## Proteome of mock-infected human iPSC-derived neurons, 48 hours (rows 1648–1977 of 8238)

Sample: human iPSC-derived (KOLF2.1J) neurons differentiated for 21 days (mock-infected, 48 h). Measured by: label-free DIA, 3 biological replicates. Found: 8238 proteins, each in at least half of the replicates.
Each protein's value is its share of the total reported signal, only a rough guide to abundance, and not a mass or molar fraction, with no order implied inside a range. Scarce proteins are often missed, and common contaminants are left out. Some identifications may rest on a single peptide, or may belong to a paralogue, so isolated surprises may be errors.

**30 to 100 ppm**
- ABCE1, ATP-binding cassette sub-family E member 1 [P61221]
- ABLIM1, Actin-binding LIM protein 1 [O14639]
- ACOT1/ACOT2, Acyl-coenzyme A thioesterase 1 [Q86TX2]
- ACSL1, Long-chain-fatty-acid--CoA ligase 1 [P33121]
- ACSS2, Acetyl-coenzyme A synthetase, cytoplasmic [Q9NR19]
- ACYP2, Acylphosphatase-2 [P14621]
- ADD3, Gamma-adducin [Q9UEY8]
- ADGRG1, Adhesion G-protein coupled receptor G1 [Q9Y653]
- ADSL, Adenylosuccinate lyase [P30566]
- AGAP3, Arf-GAP with GTPase, ANK repeat and PH domain-containing protein 3 [Q96P47]
- AGFG1, Arf-GAP domain and FG repeat-containing protein 1 [P52594]
- AGL, Glycogen debranching enzyme [P35573]
- AIDA, Axin interactor, dorsalization-associated protein [Q96BJ3]
- AKT1, RAC-alpha serine/threonine-protein kinase [P31749]
- ALDH1B1, Aldehyde dehydrogenase X, mitochondrial [P30837]
- ANGPTL1/ANGPTL2, Angiopoietin-related protein 1 [O95841]
- AP3S1, AP-3 complex subunit sigma-1 [Q92572]
- APOO, MICOS complex subunit MIC26 [Q9BUR5]
- APOOL, MICOS complex subunit MIC27 [Q6UXV4]
- ARFGAP2, ADP-ribosylation factor GTPase-activating protein 2 [Q8N6H7]
- ARHGAP22, Rho GTPase-activating protein 22 [Q7Z5H3]
- ARL2, ADP-ribosylation factor-like protein 2 [P36404]
- ARPP19, cAMP-regulated phosphoprotein 19 [P56211]
- ARRB1, Beta-arrestin-1 [P49407]
- ASS1, Argininosuccinate synthase [P00966]
- ATL2, Atlastin-2 [Q8NHH9]
- ATP1B2, Sodium/potassium-transporting ATPase subunit beta-2 [P14415]
- ATP2B4, Plasma membrane calcium-transporting ATPase 4 [P23634]
- ATXN2L, Ataxin-2-like protein [Q8WWM7]
- BAG6, Large proline-rich protein BAG6 [P46379]
- BCAT2, Branched-chain-amino-acid aminotransferase, mitochondrial [O15382]
- BMP2K/AAK1, BMP-2-inducible protein kinase [Q9NSY1]
- BPNT1, 3'(2'),5'-bisphosphate nucleotidase 1 [O95861]
- BRAF, Serine/threonine-protein kinase B-raf [P15056]
- BUD31, Protein BUD31 homolog [P41223]
- C11orf68, UPF0696 protein C11orf68 [Q9H3H3]
- C3, Complement C3 [P01024]
- C8orf82, UPF0598 protein C8orf82 [Q6P1X6]
- CACNA2D1, Voltage-dependent calcium channel subunit alpha-2/delta-1 [P54289]
- CACNB1/CACNB4, Voltage-dependent L-type calcium channel subunit beta-1 [Q02641]
- CADM1, Cell adhesion molecule 1 [Q9BY67]
- CADM2, Cell adhesion molecule 2 [Q8N3J6]
- CAMK2D, Calcium/calmodulin-dependent protein kinase type II subunit delta [Q13557]
- CBL, E3 ubiquitin-protein ligase CBL [P22681]
- CBLB, E3 ubiquitin-protein ligase CBL-B [Q13191]
- CBS, Cystathionine beta-synthase [P35520]
- CBX1, Chromobox protein homolog 1 [P83916]
- CCDC50, Coiled-coil domain-containing protein 50 [Q8IVM0]
- CCDC6, Coiled-coil domain-containing protein 6 [Q16204]
- CD276, CD276 antigen [Q5ZPR3]
- CELF3/CELF4, CUGBP Elav-like family member 3 [Q5SZQ8]
- CFAP20, Cilia- and flagella-associated protein 20 [Q9Y6A4]
- CHAT, Choline O-acetyltransferase [P28329]
- CHCHD3, MICOS complex subunit MIC19 [Q9NX63]
- CHD4, Chromodomain-helicase-DNA-binding protein 4 [Q14839]
- CHMP1A, Charged multivesicular body protein 1a [Q9HD42]
- CIAO1, Probable cytosolic iron-sulfur protein assembly protein CIAO1 [O76071]
- CLCN6, H(+)/Cl(-) exchange transporter 6 [P51797]
- COPG1, Coatomer subunit gamma-1 [Q9Y678]
- COX7C, Cytochrome c oxidase subunit 7C, mitochondrial [P15954]
- CPSF7, Cleavage and polyadenylation specificity factor subunit 7 [Q8N684]
- CPT2, Carnitine O-palmitoyltransferase 2, mitochondrial [P23786]
- CSNK1E, Casein kinase I isoform epsilon [P49674]
- CTNNBL1, Beta-catenin-like protein 1 [Q8WYA6]
- CUL1, Cullin-1 [Q13616]
- CYB5B, Cytochrome b5 type B [O43169]
- DAAM1, Disheveled-associated activator of morphogenesis 1 [Q9Y4D1]
- DCTN2, Dynactin subunit 2 [Q13561]
- DHX36, ATP-dependent DNA/RNA helicase DHX36 [Q9H2U1]
- DIP2C, Disco-interacting protein 2 homolog C [Q9Y2E4]
- DIS3L2, DIS3-like exonuclease 2 [Q8IYB7]
- DKC1, H/ACA ribonucleoprotein complex subunit DKC1 [O60832]
- DLG4, Disks large homolog 4 [P78352]
- DMTN, Dematin [Q08495]
- DMXL2, DmX-like protein 2 [Q8TDJ6]
- DNAJB1, DnaJ homolog subfamily B member 1 [P25685]
- DNAJB6/DNAJB7/DNAJB3, DnaJ homolog subfamily B member 6 [O75190]
- DNAJC8, DnaJ homolog subfamily C member 8 [O75937]
- DTX3, Probable E3 ubiquitin-protein ligase DTX3 [Q8N9I9]
- DTYMK, Thymidylate kinase [P23919]
- DYNC1I1, Cytoplasmic dynein 1 intermediate chain 1 [O14576]
- DYNLT1, Dynein light chain Tctex-type 1 [P63172]
- ECPAS, Proteasome adapter and scaffold protein ECM29 [Q5VYK3]
- EIF2B1, Translation initiation factor eIF2B subunit alpha [Q14232]
- EIF2B4, Translation initiation factor eIF2B subunit delta [Q9UI10]
- EIF2B5, Translation initiation factor eIF2B subunit epsilon [Q13144]
- EIF3I, Eukaryotic translation initiation factor 3 subunit I [Q13347]
- EIF3J, Eukaryotic translation initiation factor 3 subunit J [O75822]
- EIF3K, Eukaryotic translation initiation factor 3 subunit K [Q9UBQ5]
- EIF5B, Eukaryotic translation initiation factor 5B [O60841]
- ELMO2, Engulfment and cell motility protein 2 [Q96JJ3]
- EMC1, ER membrane protein complex subunit 1 [Q8N766]
- EML1, Echinoderm microtubule-associated protein-like 1 [O00423]
- ETHE1, Persulfide dioxygenase ETHE1, mitochondrial [O95571]
- EXOC2, Exocyst complex component 2 [Q96KP1]
- EXOC3, Exocyst complex component 3 [O60645]
- EXOC5, Exocyst complex component 5 [O00471]
- EXOC7, Exocyst complex component 7 [Q9UPT5]
- FAF1, FAS-associated factor 1 [Q9UNN5]
- FAM162A, Protein FAM162A [Q96A26]
- FAM169A, Soluble lamin-associated protein of 75 kDa [Q9Y6X4]
- FKBP1A, Peptidyl-prolyl cis-trans isomerase FKBP1A [P62942]
- FKBP8, Peptidyl-prolyl cis-trans isomerase FKBP8 [Q14318]
- FSD1L, FSD1-like protein [Q9BXM9]
- FTO, Alpha-ketoglutarate-dependent dioxygenase FTO [Q9C0B1]
- FUBP1, Far upstream element-binding protein 1 [Q96AE4]
- GADD45GIP1, Large ribosomal subunit protein mL64 [Q8TAE8]
- GCN1, Stalled ribosome sensor GCN1 [Q92616]
- GET4, Golgi to ER traffic protein 4 homolog [Q7L5D6]
- GFM1, Elongation factor G, mitochondrial [Q96RP9]
- GGCT, Gamma-glutamylcyclotransferase [O75223]
- GHITM, Growth hormone-inducible transmembrane protein [Q9H3K2]
- GIT1, ARF GTPase-activating protein GIT1 [Q9Y2X7]
- GNS, N-acetylglucosamine-6-sulfatase [P15586]
- GPAA1, GPI-anchor transamidase component GPAA1 [O43292]
- GRIP1, Glutamate receptor-interacting protein 1 [Q9Y3R0]
- GRK3/GRK2, G protein-coupled receptor kinase 3 [P35626]
- HARS2, Histidine--tRNA ligase, mitochondrial [P49590]
- HDLBP, Vigilin [Q00341]
- HGS, Hepatocyte growth factor-regulated tyrosine kinase substrate [O14964]
- HMGA2, High mobility group protein HMGI-C [P52926]
- HMGB2, High mobility group protein B2 [P26583]
- HMOX2, Heme oxygenase 2 [P30519]
- ILVBL, 2-hydroxyacyl-CoA lyase 2 [A1L0T0]
- INPP1, Inositol polyphosphate 1-phosphatase [P49441]
- IPO4, Importin-4 [Q8TEX9]
- ISOC2, Isochorismatase domain-containing protein 2 [Q96AB3]
- ITFG1, T-cell immunomodulatory protein [Q8TB96]
- IVD, Isovaleryl-CoA dehydrogenase, mitochondrial [P26440]
- JUP, Junction plakoglobin [P14923]
- KCTD16/KCTD12, BTB/POZ domain-containing protein KCTD16 [Q68DU8]
- KIAA0930, Uncharacterized protein KIAA0930 [Q6ICG6]
- KIF13A/KIF13B, Kinesin-like protein KIF13A [Q9H1H9]
- KIF3B, Kinesin-like protein KIF3B [O15066]
- KLC2, Kinesin light chain 2 [Q9H0B6]
- KTN1, Kinectin [Q86UP2]
- LAMTOR2, Ragulator complex protein LAMTOR2 [Q9Y2Q5]
- LIN7C, Protein lin-7 homolog C [Q9NUP9]
- LLGL1, Lethal(2) giant larvae protein homolog 1 [Q15334]
- LSM12, Protein LSM12 [Q3MHD2]
- LSM14B, Protein LSM14 homolog B [Q9BX40]
- LSM3, U6 snRNA-associated Sm-like protein LSm3 [P62310]
- LUC7L, Putative RNA-binding protein Luc7-like 1 [Q9NQ29]
- MADD, MAP kinase-activating death domain protein [Q8WXG6]
- MAIP1, m-AAA protease-interacting protein 1, mitochondrial [Q8WWC4]
- MAN2C1, Alpha-mannosidase 2C1 [Q9NTJ4]
- MAOA, Amine oxidase [flavin-containing] A [P21397]
- MAP7D1, MAP7 domain-containing protein 1 [Q3KQU3]
- MAPK8IP3, C-Jun-amino-terminal kinase-interacting protein 3 [Q9UPT6]
- MARCKSL1, MARCKS-related protein [P49006]
- MBLAC2, Acyl-coenzyme A thioesterase MBLAC2 [Q68D91]
- MFN2, Mitofusin-2 [O95140]
- MINDY3, Ubiquitin carboxyl-terminal hydrolase MINDY-3 [Q9H8M7]
- MLEC, Malectin [Q14165]
- MOB4, MOB-like protein phocein [Q9Y3A3]
- MPC2, Mitochondrial pyruvate carrier 2 [O95563]
- MRPL1, Large ribosomal subunit protein uL1m [Q9BYD6]
- MRPL17, Large ribosomal subunit protein bL17m [Q9NRX2]
- MRPL19, Large ribosomal subunit protein bL19m [P49406]
- MRPL24, Large ribosomal subunit protein uL24m [Q96A35]
- MRPL37, Large ribosomal subunit protein mL37 [Q9BZE1]
- MRPS17, Small ribosomal subunit protein uS17m [Q9Y2R5]
- MRPS22, Small ribosomal subunit protein mS22 [P82650]
- MRPS34, Small ribosomal subunit protein mS34 [P82930]
- MRPS9, Small ribosomal subunit protein uS9m [P82933]
- MSI2, RNA-binding protein Musashi homolog 2 [Q96DH6]
- MSMO1, Methylsterol monooxygenase 1 [Q15800]
- MTFR1L, Mitochondrial fission regulator 1-like [Q9H019]
- MTHFD1L, Monofunctional C1-tetrahydrofolate synthase, mitochondrial [Q6UB35]
- MYDGF, Myeloid-derived growth factor [Q969H8]
- MYL6, Myosin light polypeptide 6 [P60660]
- NBEA, Neurobeachin [Q8NFP9]
- NCALD, Neurocalcin-delta [P61601]
- NCK2, Cytoplasmic protein NCK2 [O43639]
- NCOA5, Nuclear receptor coactivator 5 [Q9HCD5]
- NDRG3, Protein NDRG3 [Q9UGV2]
- NDUFA2, NADH dehydrogenase [ubiquinone] 1 alpha subcomplex subunit 2 [O43678]
- NDUFA8, NADH dehydrogenase [ubiquinone] 1 alpha subcomplex subunit 8 [P51970]
- NDUFAF3, NADH dehydrogenase [ubiquinone] 1 alpha subcomplex assembly factor 3 [Q9BU61]
- NDUFB3, NADH dehydrogenase [ubiquinone] 1 beta subcomplex subunit 3 [O43676]
- NDUFB4, NADH dehydrogenase [ubiquinone] 1 beta subcomplex subunit 4 [O95168]
- NDUFB9, NADH dehydrogenase [ubiquinone] 1 beta subcomplex subunit 9 [Q9Y6M9]
- NHLRC2, NHL repeat-containing protein 2 [Q8NBF2]
- NIT2, Omega-amidase NIT2 [Q9NQR4]
- NOMO3/NOMO2/NOMO1, BOS complex subunit NOMO3 [P69849]
- NOP56, Nucleolar protein 56 [O00567]
- NRP1, Neuropilin-1 [O14786]
- NRXN1, Neurexin-1 [Q9ULB1]
- NTM, Neurotrimin [Q9P121]
- NUBP1, Cytosolic Fe-S cluster assembly factor NUBP1 [P53384]
- NUDT16L1, Tudor-interacting repair regulator protein [Q9BRJ7]
- NUDT5, ADP-sugar pyrophosphatase [Q9UKK9]
- NUMBL, Numb-like protein [Q9Y6R0]
- NUP210, Nuclear pore membrane glycoprotein 210 [Q8TEM1]
- OSBPL9, Oxysterol-binding protein-related protein 9 [Q96SU4]
- PDCD6, Programmed cell death protein 6 [O75340]
- PDE12, 2',5'-phosphodiesterase 12 [Q6L8Q7]
- PGM1, Phosphoglucomutase-1 [P36871]
- PGP, Glycerol-3-phosphate phosphatase [A6NDG6]
- PICALM, Phosphatidylinositol-binding clathrin assembly protein [Q13492]
- PIGS, GPI-anchor transamidase component PIGS [Q96S52]
- PIP5K1C, Phosphatidylinositol 4-phosphate 5-kinase type-1 gamma [O60331]
- PKN1, Serine/threonine-protein kinase N1 [Q16512]
- PLEC, Plectin [Q15149]
- PMPCA, Mitochondrial-processing peptidase subunit alpha [Q10713]
- PMPCB, Mitochondrial-processing peptidase subunit beta [O75439]
- PNPO, Pyridoxine-5'-phosphate oxidase [Q9NVS9]
- POLDIP2, Polymerase delta-interacting protein 2 [Q9Y2S7]
- PPCS, Phosphopantothenate--cysteine ligase [Q9HAB8]
- PPIL3, Peptidyl-prolyl cis-trans isomerase-like 3 [Q9H2H8]
- PPM1B, Protein phosphatase 1B [O75688]
- PPM1G, Protein phosphatase 1G [O15355]
- PPOX, Protoporphyrinogen oxidase [P50336]
- PPP1R9B, Neurabin-2 [Q96SB3]
- PPP2R2D, Serine/threonine-protein phosphatase 2A 55 kDa regulatory subunit B delta isoform [Q66LE6]
- PPT1, Palmitoyl-protein thioesterase 1 [P50897]
- PQBP1, Polyglutamine-binding protein 1 [O60828]
- PRKCD, Protein kinase C delta type [Q05655]
- PRPF6, Pre-mRNA-processing factor 6 [O94906]
- PRUNE1, Exopolyphosphatase PRUNE1 [Q86TP1]
- PSME3, Proteasome activator complex subunit 3 [P61289]
- PTDSS1, Phosphatidylserine synthase 1 [P48651]
- PTGES2, Prostaglandin E synthase 2 [Q9H7Z7]
- PTPN11, Tyrosine-protein phosphatase non-receptor type 11 [Q06124]
- PYM1, Partner of Y14 and mago [Q9BRP8]
- RAB12, Ras-related protein Rab-12 [Q6IQ22]
- RAB22A/RAB31, Ras-related protein Rab-22A [Q9UL26]
- RAB3GAP1, Rab3 GTPase-activating protein catalytic subunit [Q15042]
- RAB5B, Ras-related protein Rab-5B [P61020]
- RAB9A/RAB9B, Ras-related protein Rab-9A [P51151]
- RABGGTB, Geranylgeranyl transferase type-2 subunit beta [P53611]
- RABIF, Guanine nucleotide exchange factor MSS4 [P47224]
- RAD23A/RAD23B, UV excision repair protein RAD23 homolog A [P54725]
- RAE1, mRNA export factor RAE1 [P78406]
- RANGAP1, Ran GTPase-activating protein 1 [P46060]
- RAP1A, Ras-related protein Rap-1A [P62834]
- RAP2A, Ras-related protein Rap-2a [P10114]
- RASA1, Ras GTPase-activating protein 1 [P20936]
- RBFOX2, RNA binding protein fox-1 homolog 2 [O43251]
- RBM25, RNA-binding protein 25 [P49756]
- RCC1, Regulator of chromosome condensation [P18754]
- RCC2, Protein RCC2 [Q9P258]
- RER1, Protein RER1 [O15258]
- RETREG3, Reticulophagy regulator 3 [Q86VR2]
- RHBDD2, Rhomboid domain-containing protein 2 [Q6NTF9]
- RNF7, RING-box protein 2 [Q9UBF6]
- RNPEP, Aminopeptidase B [Q9H4A4]
- ROBO1, Roundabout homolog 1 [Q9Y6N7]
- ROBO2, Roundabout homolog 2 [Q9HCK4]
- RSL1D1, Ribosomal L1 domain-containing protein 1 [O76021]
- RTRAF, RNA transcription, translation and transport factor protein [Q9Y224]
- RUNDC3A, RUN domain-containing protein 3A [Q59EK9]
- SBF1, Myotubularin-related protein 5 [O95248]
- SCAF8, SR-related and CTD-associated factor 8 [Q9UPN6]
- SCAMP1, Secretory carrier-associated membrane protein 1 [O15126]
- SCARB2, Lysosome membrane protein 2 [Q14108]
- SCD5, Stearoyl-CoA desaturase 5 [Q86SK9]
- SCFD1, Sec1 family domain-containing protein 1 [Q8WVM8]
- SCP2, Sterol carrier protein 2 [P22307]
- SEC61A2/SEC61A1, Protein transport protein Sec61 subunit alpha isoform 2 [Q9H9S3]
- SEC61B, Protein transport protein Sec61 subunit beta [P60468]
- SEMA4D, Semaphorin-4D [Q92854]
- SF3A2, Splicing factor 3A subunit 2 [Q15428]
- SGIP1, SH3-containing GRB2-like protein 3-interacting protein 1 [Q9BQI5]
- SH3GLB2, Endophilin-B2 [Q9NR46]
- SLC12A2, Solute carrier family 12 member 2 [P55011]
- SLC27A4, Long-chain fatty acid transport protein 4 [Q6P1M0]
- SLC4A8, Electroneutral sodium bicarbonate exchanger 1 [Q2Y0W8]
- SLC5A6, Sodium-dependent multivitamin transporter [Q9Y289]
- SLIRP, SRA stem-loop-interacting RNA-binding protein, mitochondrial [Q9GZT3]
- SMAD1/SMAD9, Mothers against decapentaplegic homolog 1 [Q15797]
- SMU1, WD40 repeat-containing protein SMU1 [Q2TAY7]
- SMYD3, Histone-lysine N-methyltransferase SMYD3 [Q9H7B4]
- SNRPF, Small nuclear ribonucleoprotein F [P62306]
- SPECC1L, Cytospin-A [Q69YQ0]
- SPRYD4, SPRY domain-containing protein 4 [Q8WW59]
- SRGAP3, SLIT-ROBO Rho GTPase-activating protein 3 [O43295]
- SRP54, Signal recognition particle subunit SRP54 [P61011]
- SRP72, Signal recognition particle subunit SRP72 [O76094]
- SRRM2, Serine/arginine repetitive matrix protein 2 [Q9UQ35]
- SSR1, Translocon-associated protein subunit alpha [P43307]
- STAU1, Double-stranded RNA-binding protein Staufen homolog 1 [O95793]
- STK39, STE20/SPS1-related proline-alanine-rich protein kinase [Q9UEW8]
- STRN3, Striatin-3 [Q13033]
- STRN4, Striatin-4 [Q9NRL3]
- STUB1, E3 ubiquitin-protein ligase CHIP [Q9UNE7]
- STX1A, Syntaxin-1A [Q16623]
- STX7, Syntaxin-7 [O15400]
- SYNE1, Nesprin-1 [Q8NF91]
- TACC2, Transforming acidic coiled-coil-containing protein 2 [O95359]
- TBCD, Tubulin-specific chaperone D [Q9BTW9]
- TENM4, Teneurin-4 [Q6N022]
- THAP5, THAP domain-containing protein 5 [Q7Z6K1]
- THOC3, THO complex subunit 3 [Q96J01]
- THYN1, Thymocyte nuclear protein 1 [Q9P016]
- TM9SF4, Transmembrane 9 superfamily member 4 [Q92544]
- TMED5, Transmembrane emp24 domain-containing protein 5 [Q9Y3A6]
- TMED7, Transmembrane emp24 domain-containing protein 7 [Q9Y3B3]
- TMED8, Protein TMED8 [Q6PL24]
- TMEM63B, Mechanosensitive cation channel TMEM63B [Q5T3F8]
- TMEM65, Transmembrane protein 65 [Q6PI78]
- TMOD1, Tropomodulin-1 [P28289]
- TNPO3, Transportin-3 [Q9Y5L0]
- TOMM20, Mitochondrial import receptor subunit TOM20 homolog [Q15388]
- TP53I11, Tumor protein p53-inducible protein 11 [O14683]
- TPT1, TPT1-like protein [Q56UQ5]
- TRAPPC4, Trafficking protein particle complex subunit 4 [Q9Y296]
- TRIM23, E3 ubiquitin-protein ligase TRIM23 [P36406]
- TUSC3, Dolichyl-diphosphooligosaccharide--protein glycosyltransferase subunit TUSC3 [Q13454]
- UBE2Q1, Ubiquitin-conjugating enzyme E2 Q1 [Q7Z7E8]
- UBE2Z, Ubiquitin-conjugating enzyme E2 Z [Q9H832]
- UBR4, E3 ubiquitin-protein ligase UBR4 [Q5T4S7]
- UMPS, Uridine 5'-monophosphate synthase [P11172]
- UNC119B/UNC119, Protein unc-119 homolog B [A6NIH7]
- USP10, Ubiquitin carboxyl-terminal hydrolase 10 [Q14694]
- USP24, Ubiquitin carboxyl-terminal hydrolase 24 [Q9UPU5]
- VCPIP1, Deubiquitinating protein VCPIP1 [Q96JH7]
- VIPAS39, Spermatogenesis-defective protein 39 homolog [Q9H9C1]
- VPS11, Vacuolar protein sorting-associated protein 11 homolog [Q9H270]
- VPS18, Vacuolar protein sorting-associated protein 18 homolog [Q9P253]
- VPS33A, Vacuolar protein sorting-associated protein 33A [Q96AX1]
- VPS36, Vacuolar protein-sorting-associated protein 36 [Q86VN1]
- WASF1, Actin-binding protein WASF1 [Q92558]
- WIPF2, WAS/WASL-interacting protein family member 2 [Q8TF74]
- WNK2, Serine/threonine-protein kinase WNK2 [Q9Y3S1]
- XPO5, Exportin-5 [Q9HAV4]
- XPO7, Exportin-7 [Q9UIA9]
- XPR1, Solute carrier family 53 member 1 [Q9UBH6]
- ZCCHC3, Zinc finger CCHC domain-containing protein 3 [Q9NUD5]
- ZMPSTE24, CAAX prenyl protease 1 homolog [O75844]